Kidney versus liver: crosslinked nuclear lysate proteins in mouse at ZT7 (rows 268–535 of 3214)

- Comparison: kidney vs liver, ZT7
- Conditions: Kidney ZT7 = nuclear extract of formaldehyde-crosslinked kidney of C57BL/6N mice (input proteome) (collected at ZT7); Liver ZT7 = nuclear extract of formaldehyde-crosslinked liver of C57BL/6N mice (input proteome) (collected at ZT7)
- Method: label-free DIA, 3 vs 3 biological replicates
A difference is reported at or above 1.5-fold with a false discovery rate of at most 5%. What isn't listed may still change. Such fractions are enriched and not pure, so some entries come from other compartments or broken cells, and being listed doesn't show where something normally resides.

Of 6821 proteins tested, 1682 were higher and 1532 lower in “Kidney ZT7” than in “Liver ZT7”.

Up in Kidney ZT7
- Hnf1b (Hepatocyte nuclear factor 1-beta) [P27889] [11×, 3/3 agree, q=7e-05]
- Sult1c2 (Sulfotransferase 1C2) [Q9D939] [11×, 3/3 agree, q=6e-05]
- Tes (Testin) [P47226] [11×, 3/3 agree, q=0.0003]
- Nat8f3 (N-acetyltransferase family 8 member 3) [Q9JIY8] [11×, 3/3 agree, q=0.001]
- Tagln2 (Transgelin-2) [Q9WVA4] [11×, 3/3 agree, q=1e-05]
- Susd2 (Sushi domain-containing protein 2) [Q9DBX3] [11×, 3/3 agree, q=0.0006]
- Igfbp7 (Insulin-like growth factor-binding protein 7) [Q61581] [11×, 3/3 agree, q=1e-05]
- Myh11 (Myosin-11) [O08638] [11×, 3/3 agree, q=6e-06]
- Gm2a (Ganglioside GM2 activator) [Q60648] [11×, 3/3 agree, q=0.0002]
- Klc3 (Kinesin light chain 3) [Q91W40] [11×, 3/3 agree, q=0.0005]
- Uap1l1 (UDP-N-acetylhexosamine pyrophosphorylase-like protein 1) [Q3TW96] [11×, 3/3 agree, q=7e-06]
- Galns (N-acetylgalactosamine-6-sulfatase) [Q571E4] [10×, 3/3 agree, q=5e-05]
- Hscb (Iron-sulfur cluster co-chaperone protein HscB) [Q8K3A0] [10×, 3/3 agree, q=8e-06]
- Slc43a2 (Large neutral amino acids transporter small subunit 4) [Q8CGA3] [10×, 3/3 agree, q=0.001]
- Fhl3 (Four and a half LIM domains protein 3) [Q9R059] [10×, 3/3 agree, q=5e-05]
- Atp6v1b2 (V-type proton ATPase subunit B, brain isoform) [P62814] [10×, 3/3 agree, q=8e-05]
- Hykk (Hydroxylysine kinase) [Q5U5V2] [10×, 3/3 agree, q=6e-05]
- Clic1 (Chloride intracellular channel protein 1) [Q9Z1Q5] [10×, 3/3 agree, q=7e-06]
- Pycard (Apoptosis-associated speck-like protein containing a CARD) [Q9EPB4] [9.9×, 3/3 agree, q=9e-05]
- Crocc (Rootletin) [Q8CJ40] [9.9×, 3/3 agree, q=4e-05]
- Acot9 (Acyl-coenzyme A thioesterase 9, mitochondrial) [Q9R0X4] [9.8×, 3/3 agree, q=1e-05]
- Renbp (N-acylglucosamine 2-epimerase) [P82343] [9.8×, 3/3 agree, q=0.0001]
- Myof (Myoferlin) [Q69ZN7] [9.7×, 3/3 agree, q=0.0007]
- Mpp1 (55 kDa erythrocyte membrane protein) [P70290] [9.6×, 3/3 agree, q=2e-05]
- Lamb2 (Laminin subunit beta-2) [Q61292] [9.5×, 3/3 agree, q=3e-05]
- Ca1 (Carbonic anhydrase 1) [P13634] [9.5×, 3/3 agree, q=0.0001]
- Anxa3 (Annexin A3) [O35639] [9.3×, 3/3 agree, q=8e-05]
- Pth1r (Parathyroid hormone/parathyroid hormone-related peptide receptor) [P41593] [9.2×, 3/3 agree, q=0.0001]
- Gyg1 (Glycogenin-1) [Q9R062] [9.1×, 3/3 agree, q=7e-05]
- Atp1b1 (Sodium/potassium-transporting ATPase subunit beta-1) [P14094] [9.1×, 3/3 agree, q=4e-05]
- Lgals1 (Galectin-1) [P16045] [9.1×, 3/3 agree, q=2e-05]
- Fxn (Frataxin, mitochondrial) [O35943] [9.1×, 3/3 agree, q=0.0005]
- Sdr39u1 (Epimerase family protein SDR39U1) [Q5M8N4] [9×, 3/3 agree, q=7e-05]
- Anks4b (Ankyrin repeat and SAM domain-containing protein 4B) [Q8K3X6] [9×, 3/3 agree, q=2e-05]
- Rab3ip (Rab-3A-interacting protein) [Q68EF0] [9×, 3/3 agree, q=3e-05]
- Arhgap27 (Rho GTPase-activating protein 27) [A2AB59] [9×, 3/3 agree, q=4e-05]
- Glb1l (Beta-galactosidase-1-like protein) [Q8VC60] [8.9×, 3/3 agree, q=0.0007]
- Aldoa (Fructose-bisphosphate aldolase A) [P05064] [8.9×, 3/3 agree, q=2e-05]
- Stk39 (STE20/SPS1-related proline-alanine-rich protein kinase) [Q9Z1W9] [8.8×, 3/3 agree, q=0.0005]
- Atp6v1h (V-type proton ATPase subunit H) [Q8BVE3] [8.8×, 3/3 agree, q=0.0002]
- Smtn (Smoothelin) [Q921U8] [8.6×, 3/3 agree, q=0.0001]
- Gss (Glutathione synthetase) [P51855] [8.6×, 3/3 agree, q=1e-05]
- Fblim1 (Filamin-binding LIM protein 1) [Q71FD7] [8.5×, 3/3 agree, q=6e-05]
- Nid2 (Nidogen-2) [O88322] [8.5×, 3/3 agree, q=8e-05]
- Atp6v1c1 (V-type proton ATPase subunit C 1) [Q9Z1G3] [8.2×, 3/3 agree, q=8e-05]
- P33monox (Putative monooxygenase p33MONOX) [Q9DBN4] [8.2×, 3/3 agree, q=0.0005]
- Gstm5 (Glutathione S-transferase Mu 5) [P48774] [8.2×, 3/3 agree, q=4e-05]
- Napsa (Napsin-A) [O09043] [8.2×, 3/3 agree, q=5e-05]
- Nipsnap2 (Protein NipSnap homolog 2) [O55126] [8.2×, 3/3 agree, q=8e-06]
- Cotl1 (Coactosin-like protein) [Q9CQI6] [8.2×, 3/3 agree, q=0.0005]
- Entpd1 (Ectonucleoside triphosphate diphosphohydrolase 1) [P55772] [8.1×, 3/3 agree, q=0.0002]
- Pdzk1 (Na(+)/H(+) exchange regulatory cofactor NHE-RF3) [Q9JIL4] [8.1×, 3/3 agree, q=0.0003]
- Abi2 (Abl interactor 2) [P62484] [8.1×, 3/3 agree, q=4e-05]
- Gmpr (GMP reductase 1) [Q9DCZ1] [8×, 3/3 agree, q=8e-05]
- Ldhd (Probable D-lactate dehydrogenase, mitochondrial) [Q7TNG8] [7.9×, 3/3 agree, q=7e-06]
- Hk1 (Hexokinase-1) [P17710] [7.9×, 3/3 agree, q=0.0001]
- Keg1 (Glycine N-acyltransferase-like protein Keg1) [Q9DCY0] [7.7×, 3/3 agree, q=1e-05]
- App (Amyloid-beta precursor protein) [P12023] [7.7×, 3/3 agree, q=1e-05]
- Cav2 (Caveolin-2) [Q9WVC3] [7.5×, 3/3 agree, q=0.0003]
- Synpo (Synaptopodin) [Q8CC35] [7.5×, 3/3 agree, q=7e-05]
- 4931406C07Rik (Isoform of Q91V76, RIKEN cDNA 4931406C07 gene) [A0A1L1SSF8] [7.5×, 3/3 agree, q=1e-05]
- Psap (Prosaposin) [Q61207] [7.4×, 3/3 agree, q=0.001]
- Cd151 (CD151 antigen) [O35566] [7.4×, 3/3 agree, q=0.0005]
- Col6a1 (Collagen alpha-1(VI) chain) [Q04857] [7.4×, 3/3 agree, q=1e-05]
- Ehd2 (EH domain-containing protein 2) [Q8BH64] [7.3×, 3/3 agree, q=2e-05]
- Tprn (Taperin) [A2AI08] [7.3×, 3/3 agree, q=4e-05]
- Tcn2 (Transcobalamin-2) [O88968] [7.3×, 3/3 agree, q=0.003]

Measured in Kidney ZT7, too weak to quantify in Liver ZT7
- Smoc2 (SPARC-related modular calcium-binding protein 2) [Q8CD91] [3/3 replicates]
- Npl (N-acetylneuraminate lyase) [Q9DCJ9] [3/3 replicates]
- Baiap2l2 (BAR/IMD domain-containing adapter protein 2-like 2) [Q80Y61] [3/3 replicates]
- Ncoa7 (Nuclear receptor coactivator 7) [Q6DFV7] [3/3 replicates]
- Cadm4 (Cell adhesion molecule 4) [Q8R464] [3/3 replicates]
- Thsd7a (Thrombospondin type-1 domain-containing protein 7A) [Q69ZU6] [3/3 replicates]
- Mfap5 (Microfibrillar-associated protein 5) [Q9QZJ6] [3/3 replicates]
- Pfn2 (Profilin-2) [Q9JJV2] [3/3 replicates]
- Hddc2 (5'-deoxynucleotidase HDDC2) [Q3SXD3] [3/3 replicates]
- Misp3 (MISP family member 3) [A0A087WQ89] [3/3 replicates]
- Nphs2 (Podocin) [Q91X05] [3/3 replicates]
- Cpt1b (Carnitine O-palmitoyltransferase 1, muscle isoform) [Q924X2] [3/3 replicates]
- Atp6v0d2 (V-type proton ATPase subunit d 2) [Q80SY3] [3/3 replicates]
- Slc5a8 (Sodium-coupled monocarboxylate transporter 1) [Q8BYF6] [3/3 replicates]
- Mettl7a2 (Methyltransferase like 7A3) [G3X9G9] [3/3 replicates]
- Atp11a (Phospholipid-transporting ATPase IH) [P98197] [3/3 replicates]
- Muc1 (Mucin-1) [Q02496] [3/3 replicates]
- Semg1 (Semenogelin 1) [Q8BS30] [3/3 replicates]
- Nherf4 (Na(+)/H(+) exchange regulatory cofactor NHE-RF4) [Q99MJ6] [3/3 replicates]
- Arl6 (ADP-ribosylation factor-like protein 6) [O88848] [3/3 replicates]
- Nol3 (Nucleolar protein 3) [Q9D1X0] [3/3 replicates]
- Sestd1 (SEC14 domain and spectrin repeat-containing protein 1) [Q80UK0] [3/3 replicates]
- Rab11fip4 (Rab11 family-interacting protein 4) [Q8BQP8] [3/3 replicates]
- Aqp2 (Aquaporin-2) [P56402] [3/3 replicates]
- Me3 (NADP-dependent malic enzyme, mitochondrial) [Q8BMF3] [3/3 replicates]
- Vdr (Vitamin D3 receptor) [P48281] [3/3 replicates]
- H2bc21 (Histone H2B type 2-E) [Q64524] [3/3 replicates]
- Sostdc1 (Sclerostin domain-containing protein 1) [Q9CQN4] [3/3 replicates]
- Tmem119 (Transmembrane protein 119) [Q8R138] [3/3 replicates]
- Mfge8 (Lactadherin) [P21956] [3/3 replicates]
- Cgref1 (Cell growth regulator with EF hand domain protein 1) [Q8R1U2] [3/3 replicates]
- Spink1 (Serine protease inhibitor Kazal-type 1) [P09036] [3/3 replicates]
- Rap1gap (Rap1 GTPase-activating protein 1) [A2ALS5] [3/3 replicates]
- Ccdc198 (Factor associated with metabolism and energy) [Q9CPZ1] [3/3 replicates]
- Slc13a3 (Na(+)/dicarboxylate cotransporter 3) [Q91Y63] [3/3 replicates]
- Epcam (Epithelial cell adhesion molecule) [Q99JW5] [3/3 replicates]
- Itgb4 (Integrin beta-4) [A2A863] [3/3 replicates]
- Treh (Trehalase) [Q9JLT2] [3/3 replicates]
- Rap1gap2 (Rap1 GTPase-activating protein 2) [Q5SVL6] [3/3 replicates]
- Sfn (14-3-3 protein sigma) [O70456] [3/3 replicates]
- Pcbp3 (Poly(rC)-binding protein 3) [P57722] [3/3 replicates]
- Aqp4 (Aquaporin-4) [P55088] [3/3 replicates]
- Plaat3 (Phospholipase A and acyltransferase 3) [Q8R3U1] [3/3 replicates]
- Gcnt1 (Beta-1,3-galactosyl-O-glycosyl-glycoprotein beta-1,6-N-acetylglucosaminyltransferase) [Q09324] [3/3 replicates]
- Ptpn13 (Tyrosine-protein phosphatase non-receptor type 13) [Q64512] [3/3 replicates]
- Pax2 (Paired box protein Pax-2) [P32114] [3/3 replicates]
- Cdhr5 (Cadherin-related family member 5) [Q8VHF2] [3/3 replicates]
- Tesc (Calcineurin B homologous protein 3) [Q9JKL5] [3/3 replicates]
- Ptrhd1 (Putative peptidyl-tRNA hydrolase PTRHD1) [D3Z4S3] [3/3 replicates]
- Unc80 (Protein unc-80 homolog) [Q8BLN6] [3/3 replicates]
- Kank4 (KN motif and ankyrin repeat domain-containing protein 4) [Q6P9J5] [3/3 replicates]
- Htra1 (Serine protease HTRA1) [Q9R118] [3/3 replicates]
- Limch1 (LIM and calponin homology domains-containing protein 1) [Q3UH68] [3/3 replicates]
- Kirrel1 (Kin of IRRE-like protein 1) [Q80W68] [3/3 replicates]
- Actn3 (Alpha-actinin-3) [O88990] [3/3 replicates]
- Nrip2 (Nuclear receptor-interacting protein 2) [Q9JHR9] [3/3 replicates]
- Aoah (Acyloxyacyl hydrolase) [O35298] [3/3 replicates]
- Mpp2 (MAGUK p55 subfamily member 2) [Q9WV34] [3/3 replicates]
- L1cam (Neural cell adhesion molecule L1) [P11627] [3/3 replicates]
- Plau (Urokinase-type plasminogen activator) [P06869] [3/3 replicates]
- Fut9 (4-galactosyl-N-acetylglucosaminide 3-alpha-L-fucosyltransferase 9) [O88819] [3/3 replicates]
- Efhd1 (EF-hand domain-containing protein D1) [Q9D4J1] [3/3 replicates]
- Ift46 (Intraflagellar transport protein 46 homolog) [Q9DB07] [3/3 replicates]
- Guca2b (Guanylate cyclase activator 2B) [O09051] [3/3 replicates]
- Myo5a (Unconventional myosin-Va) [Q99104] [3/3 replicates]
- Cndp1 (Beta-Ala-His dipeptidase) [Q8BUG2] [3/3 replicates]
- Dpt (Dermatopontin) [Q9QZZ6] [3/3 replicates]

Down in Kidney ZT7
- Gne (Bifunctional UDP-N-acetylglucosamine 2-epimerase/N-acetylmannosamine kinase) [Q91WG8] [15×, 3/3 agree, q=7e-05]
- Rmdn2 (Regulator of microtubule dynamics protein 2) [Q8BSE0] [15×, 3/3 agree, q=2e-05]
- Phkg2 (Phosphorylase b kinase gamma catalytic chain, liver/testis isoform) [Q9DB30] [15×, 3/3 agree, q=3e-05]
- Pklr (Pyruvate kinase PKLR) [P53657] [15×, 3/3 agree, q=7e-06]
- Apoa5 (Apolipoprotein A-V) [Q8C7G5] [15×, 3/3 agree, q=1e-05]
- Hacd3 (Very-long-chain (3R)-3-hydroxyacyl-CoA dehydratase 3) [Q8K2C9] [15×, 3/3 agree, q=0.0008]
- Aldh1a7 (Aldehyde dehydrogenase, cytosolic 1) [O35945] [15×, 3/3 agree, q=1e-05]
- Acsf2 (Medium-chain acyl-CoA ligase ACSF2, mitochondrial) [Q8VCW8] [14×, 3/3 agree, q=5e-06]
- Iigp1 (Interferon-inducible GTPase 1) [Q9QZ85] [14×, 3/3 agree, q=8e-05]
- Egfr (Epidermal growth factor receptor) [Q01279] [14×, 3/3 agree, q=7e-06]
- Fads1 (Acyl-CoA (8-3)-desaturase) [Q920L1] [14×, 2/2 agree, q=3e-05]
- Ebp (3-beta-hydroxysteroid-Delta(8),Delta(7)-isomerase) [P70245] [14×, 3/3 agree, q=2e-05]
- Gpt (Alanine aminotransferase 1) [Q8QZR5] [14×, 3/3 agree, q=3e-05]
- Fdps (Farnesyl pyrophosphate synthase) [Q920E5] [13×, 3/3 agree, q=9e-06]
- Ca3 (Carbonic anhydrase 3) [P16015] [13×, 3/3 agree, q=6e-06]
- Cyp2d10 (Cytochrome P450 2D10) [P24456] [13×, 3/3 agree, q=0.0002]
- Hspb8 (Heat shock protein beta-8) [Q9JK92] [13×, 2/2 agree, q=3e-05]
- Dtx3l (E3 ubiquitin-protein ligase DTX3L) [Q3UIR3] [13×, 3/3 agree, q=3e-06]
- Cyp4a12a (Cytochrome P450 4A12A) [Q91WL5] [13×, 3/3 agree, q=0.0001]
- Slc22a26 (Isoform of Q91WJ2, Solute carrier family 22 (organic cation transporter), member 26) [E9Q6M5] [13×, 3/3 agree, q=4e-05]
- Pigr (Polymeric immunoglobulin receptor) [O70570] [12×, 3/3 agree, q=2e-05]
- Krt18 (Keratin, type I cytoskeletal 18) [P05784] [12×, 3/3 agree, q=3e-05]
- Parp9 (Protein mono-ADP-ribosyltransferase PARP9) [Q8CAS9] [12×, 3/3 agree, q=0.0003]
- Cyp2f2 (Cytochrome P450 2F2) [P33267] [12×, 3/3 agree, q=0.0004]
- Hsd3b7 (3 beta-hydroxysteroid dehydrogenase type 7) [Q9EQC1] [11×, 2/2 agree, q=0.005]
- Rnf10 (E3 ubiquitin-protein ligase RNF10) [Q3UIW5] [11×, 2/2 agree, q=0.0007]
- Tram1 (Translocating chain-associated membrane protein 1) [Q91V04] [11×, 3/3 agree, q=0.002]
- Stbd1 (Starch-binding domain-containing protein 1) [Q8C7E7] [11×, 3/3 agree, q=2e-05]
- Nudt7 (Peroxisomal coenzyme A diphosphatase NUDT7) [Q99P30] [10×, 3/3 agree, q=0.0003]
- Cyp4f13 (Cytochrome P450 CYP4F13) [Q99N19] [10×, 3/3 agree, q=0.0003]
- Gsta3 (Glutathione S-transferase A3) [P30115] [10×, 3/3 agree, q=6e-06]
- Slco1a1 (Solute carrier organic anion transporter family member 1A1) [Q9QXZ6] [10×, 3/3 agree, q=8e-05]
- Otc (Ornithine transcarbamylase, mitochondrial) [P11725] [10×, 2/2 agree, q=4e-05]
- Acacb (Acetyl-CoA carboxylase 2) [E9Q4Z2] [10×, 3/3 agree, q=3e-05]
- Ca5a (Carbonic anhydrase 5A, mitochondrial) [P23589] [9.9×, 2/2 agree, q=0.0001]
- Pdia5 (Protein disulfide-isomerase A5) [Q921X9] [9.9×, 3/3 agree, q=4e-06]
- Stt3a (Dolichyl-diphosphooligosaccharide--protein glycosyltransferase subunit STT3A) [P46978] [9.7×, 3/3 agree, q=0.0002]
- Sec61a1 (Protein transport protein Sec61 subunit alpha isoform 1) [P61620] [9.7×, 3/3 agree, q=0.0004]
- Slc25a22 (Mitochondrial glutamate carrier 1) [Q9D6M3] [9.6×, 3/3 agree, q=8e-06]
- Ugt1a6 (UDP-glucuronosyltransferase 1A6) [Q64435] [9.5×, 3/3 agree, q=1e-05]
- Apob (Apolipoprotein B-100) [E9Q414] [9.5×, 3/3 agree, q=4e-05]
- Sult1b1 (Sulfotransferase 1B1) [Q9QWG7] [9.4×, 3/3 agree, q=0.0003]
- Fdft1 (Squalene synthase) [P53798] [9.3×, 3/3 agree, q=0.0002]
- Glul (Glutamine synthetase) [P15105] [9×, 3/3 agree, q=6e-06]
- Shroom1 (Protein Shroom1) [Q5SX79] [9×, 2/2 agree, q=0.002]
- Hsd11b1 (11-beta-hydroxysteroid dehydrogenase 1) [P50172] [8.9×, 3/3 agree, q=3e-05]
- Plin2 (Perilipin-2) [P43883] [8.8×, 3/3 agree, q=0.0002]
- Ttc39c (Tetratricopeptide repeat protein 39C) [Q8VE09] [8.7×, 3/3 agree, q=5e-05]
- Bag3 (BAG family molecular chaperone regulator 3) [Q9JLV1] [8.7×, 3/3 agree, q=3e-05]
- Hsd3b1 (3 beta-hydroxysteroid dehydrogenase/Delta 5-->4-isomerase type 1) [P24815] [8.5×, 3/3 agree, q=0.001]
- Naaladl2 (N-acetylated alpha-linked acidic dipeptidase-like 2) [A0A0N4SUJ3] [8.4×, 2/2 agree, q=0.0001]
- Hacl1 (2-hydroxyacyl-CoA lyase 1) [Q9QXE0] [8.3×, 3/3 agree, q=4e-05]
- Aspg (60 kDa lysophospholipase) [A0JNU3] [8.3×, 3/3 agree, q=1e-05]
- Dsp (Desmoplakin) [E9Q557] [8.3×, 3/3 agree, q=6e-06]
- Cyp4a14 (Cytochrome P450 4A14) [O35728] [8.2×, 3/3 agree, q=0.0004]
- Ablim3 (Actin-binding LIM protein 3) [Q69ZX8] [8.2×, 2/2 agree, q=0.0001]
- Myl4 (Myosin light chain 4) [P09541] [8.2×, 3/3 agree, q=0.02]
- Ugt2b1 (UDP-glucuronosyltransferase) [Q8R084] [8.1×, 3/3 agree, q=3e-05]
- Aadac (Arylacetamide deacetylase) [Q99PG0] [8.1×, 3/3 agree, q=4e-05]
- Ahcy (Adenosylhomocysteinase) [P50247] [8.1×, 3/3 agree, q=0.0003]
- Tmt1b (Thiol S-methyltransferase TMT1B) [Q9DD20] [8.1×, 3/3 agree, q=4e-05]
- Fasn (Fatty acid synthase) [P19096] [8×, 3/3 agree, q=6e-05]
- Slc22a19 (Solute carrier family 22 member 19) [Q8VCA0] [8×, 3/3 agree, q=0.0003]
- Gstm6 (Glutathione S-transferase Mu 6) [O35660] [8×, 3/3 agree, q=0.02]
- Dgat2 (Diacylglycerol O-acyltransferase 2) [Q9DCV3] [8×, 2/2 agree, q=0.0003]
- Pon3 (Serum paraoxonase/lactonase 3) [Q62087] [8×, 3/3 agree, q=9e-05]
- Gpt2 (Alanine aminotransferase 2) [Q8BGT5] [7.9×, 3/3 agree, q=0.0001]

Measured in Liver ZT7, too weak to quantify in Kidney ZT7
- Bche (Cholinesterase) [Q03311] [3/3 replicates]
- Aox1 (Aldehyde oxidase 1) [O54754] [3/3 replicates]
- Cyp2b13 (Cytochrome P450) [A6H6J2] [3/3 replicates]
- Wdfy1 (WD repeat and FYVE domain-containing protein 1) [E9Q4P1] [3/3 replicates]
- Gstp3 (Glutathione S-transferase) [F6RWR5] [3/3 replicates]
- Erg28 (Ergosterol biosynthetic protein 28 homolog) [Q9ERY9] [3/3 replicates]
- Slc1a2 (Excitatory amino acid transporter 2) [P43006] [3/3 replicates]
- Gm4756 (Predicted gene 4756) [A0A140LIS8] [3/3 replicates]
- Abhd15 (Protein ABHD15) [Q5F2F2] [3/3 replicates]
- Slco1a4 (Solute carrier organic anion transporter family member 1A4) [Q9EP96] [3/3 replicates]
- Abca1 (Phospholipid-transporting ATPase ABCA1) [P41233] [3/3 replicates]
- Znf385a (Zinc finger protein 385A) [Q8VD12] [3/3 replicates]
- Abca8b (ABC-type organic anion transporter ABCA8B) [Q8K440] [3/3 replicates]
- Angptl3 (Angiopoietin-related protein 3) [Q9R182] [3/3 replicates]
- Cyp3a25 (Cytochrome P450 3A25) [O09158] [3/3 replicates]
- Cyp7a1 (Cytochrome P450 7A1) [Q64505] [3/3 replicates]
- St3gal1 (CMP-N-acetylneuraminate-beta-galactosamide-alpha-2,3-sialyltransferase 1) [P54751] [3/3 replicates]
- Siglec1 (Sialoadhesin) [Q62230] [3/3 replicates]
- Acot7 (Cytosolic acyl coenzyme A thioester hydrolase) [Q91V12] [3/3 replicates]
- Cyp2a22 (Cytochrome P450) [B2RXZ2] [3/3 replicates]
- Phlda1 (Pleckstrin homology-like domain family A member 1) [Q62392] [3/3 replicates]
- Slc10a1 (Hepatic sodium/bile acid cotransporter) [O08705] [3/3 replicates]
- Hp (Haptoglobin) [Q61646] [3/3 replicates]
- Agmo (Alkylglycerol monooxygenase) [Q8BS35] [3/3 replicates]
- Scarb1 (Scavenger receptor class B member 1) [Q61009] [3/3 replicates]
- Ces3b (Carboxylesterase 3B) [Q8VCU1] [3/3 replicates]
- Tm7sf2 (Delta(14)-sterol reductase TM7SF2) [Q71KT5] [3/3 replicates]
- Pros1 (Vitamin K-dependent protein S) [Q08761] [3/3 replicates]
- Pir (Pirin) [Q9D711] [3/3 replicates]
- Tymp (Thymidine phosphorylase) [Q99N42] [3/3 replicates]
- Epm2a (Laforin) [Q9WUA5] [3/3 replicates]
- Kcnn2 (Small conductance calcium-activated potassium channel protein 2) [P58390] [3/3 replicates]
- Hamp (Hepcidin) [Q9EQ21] [3/3 replicates]
- Esr1 (Estrogen receptor) [P19785] [3/3 replicates]
- Q9CYS6 (Uncharacterized protein C2orf72 homolog) [3/3 replicates]
- Sema4g (Semaphorin-4G) [Q9WUH7] [3/3 replicates]
- Arrb2 (Beta-arrestin-2) [Q91YI4] [3/3 replicates]
- F7 (Coagulation factor VII) [P70375] [3/3 replicates]
- Fads6 (Fatty acid desaturase 6) [Q80UG1] [3/3 replicates]
- Fgd6 (FYVE, RhoGEF and PH domain-containing protein 6) [Q69ZL1] [3/3 replicates]
- Tmprss6 (Transmembrane protease serine 6) [Q9DBI0] [3/3 replicates]
- Srebf1 (Sterol regulatory element-binding protein 1) [Q9WTN3] [3/3 replicates]
- Cybb (NADPH oxidase 2) [Q61093] [3/3 replicates]
- Gltpd2 (Glycolipid transfer protein domain-containing protein 2) [Q8K0R6] [3/3 replicates]
- Vsig4 (V-set and immunoglobulin domain containing 4) [F6TUL9] [3/3 replicates]
- Chst13 (Carbohydrate sulfotransferase) [D3Z6E3] [3/3 replicates]
- Mpeg1 (Macrophage-expressed gene 1 protein) [A1L314] [3/3 replicates]
- Lipc (Hepatic triacylglycerol lipase) [P27656] [3/3 replicates]
- Alg12 (Dol-P-Man:Man(7)GlcNAc(2)-PP-Dol alpha-1,6-mannosyltransferase) [Q8VDB2] [3/3 replicates]
- Fyb2 (FYN-binding protein 2) [A2A995] [3/3 replicates]
- Marchf6 (E3 ubiquitin-protein ligase MARCHF6) [Q6ZQ89] [3/3 replicates]
- Sdr42e1 (Short-chain dehydrogenase/reductase family 42E member 1) [Q9D665] [3/3 replicates]
- Slc35d1 (Nucleotide sugar transporter SLC35D1) [A2AKQ0] [3/3 replicates]
- Arhgef37 (Rho guanine nucleotide exchange factor 37) [A1IGU4] [3/3 replicates]
- St6gal1 (Beta-galactoside alpha-2,6-sialyltransferase 1) [Q64685] [3/3 replicates]
- Ttyh2 (Protein tweety homolog 2) [Q3TH73] [3/3 replicates]
- Arhgef26 (Rho guanine nucleotide exchange factor (GEF) 26) [D3YYY8] [3/3 replicates]
- Onecut1 (Hepatocyte nuclear factor 6) [O08755] [3/3 replicates]
- Zfpm1 (Zinc finger protein ZFPM1) [O35615] [3/3 replicates]
- Gfap (Glial fibrillary acidic protein) [P03995] [3/3 replicates]
- Zc3hav1 (Isoform of Q3UPF5, Zinc finger CCCH type, antiviral 1) [D3Z5I1] [3/3 replicates]
- Alg6 (Dolichyl pyrophosphate Man9GlcNAc2 alpha-1,3-glucosyltransferase) [Q3TAE8] [3/3 replicates]
- Dock10 (Dedicator of cytokinesis protein 10) [Q8BZN6] [3/3 replicates]
- Nr1h3 (Oxysterols receptor LXR-alpha) [Q9Z0Y9] [3/3 replicates]
- Cebpg (CCAAT/enhancer-binding protein gamma) [P53568] [3/3 replicates]
- Cadm3 (Cell adhesion molecule 3) [Q99N28] [3/3 replicates]
- Srd5a1 (3-oxo-5-alpha-steroid 4-dehydrogenase 1) [Q68FF9] [3/3 replicates]